# Eugenol sulfate

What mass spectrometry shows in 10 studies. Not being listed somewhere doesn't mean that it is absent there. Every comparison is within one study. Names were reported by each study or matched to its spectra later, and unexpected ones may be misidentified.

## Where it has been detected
• blood plasma (Homo sapiens)  8 studies
• blood serum (Homo sapiens)  2 studies
• urine (Homo sapiens)  2 studies
• blood serum (Homo sapiens with Plasmodium falciparum)  1 study

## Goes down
• blood plasma of older adults from the COPDGene cohort | current smokers vs never smokers | 1.9× (n=65)
• blood plasma of older adults from the COPDGene cohort | former smokers vs never smokers | 1.8× (n=65)